## Metabolites identified across several tissues of tamarind (Tamarindus indica)

Results from several tissues of the tamarind tree, a tropical legume grown for its acidic fruit pulp, were combined. Extracts were analysed by liquid chromatography with tandem mass spectrometry. Compounds were named by matching fragment spectra against reference libraries, with redundant spectra removed. The list is partial and lacks many major metabolites.

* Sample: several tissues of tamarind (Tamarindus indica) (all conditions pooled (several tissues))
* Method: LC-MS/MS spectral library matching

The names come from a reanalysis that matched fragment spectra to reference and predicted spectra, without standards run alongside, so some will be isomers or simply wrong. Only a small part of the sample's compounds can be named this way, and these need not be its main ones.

* 3,4,5-Trimethoxyphenol
* 3-O-Methylquercetin
* 4-Feruloylquinic acid
* 4-Oxododecanedioic acid
* 4-p-Coumaroylquinic acid
* 5'-Methylthioadenosine
* Caffeoylquinic acid
* Caftaric acid
* Choline
* Citric acid
* Cryptochlorogenic acid
* Isoscoparin
* Jasmonic acid
* Loliolide
* Malic acid
* Methyl chlorogenate
* Mucic acid
* N-Acetylphenylalanine
* N-Acetyltryptophan
* N6,N6,N6-Trimethyllysine
* N6-Succinyladenosine
* N6-Threonylcarbamoyladenosine
* Pantothenic acid
* Phenylalanine
* Phloretin
* Quinic acid
* Riboflavin
* Sebacic acid
* Secoisolariciresinol
* Sinapic acid
* Tartaric acid
* Tryptophan
* Vicenin 2

Several organic acids were matched, including tartaric acid, which gives tamarind pulp its sourness, along with malic and citric acids. Other recurring groups are hydroxycinnamic acid esters of quinic acid, such as caffeoylquinic, feruloylquinic and p-coumaroylquinic acids, and C-glycosyl flavones such as vicenin-2 and isoscoparin. Each compound was identified in a single run. Results from the tissues were combined, so no compound can be assigned to a particular organ.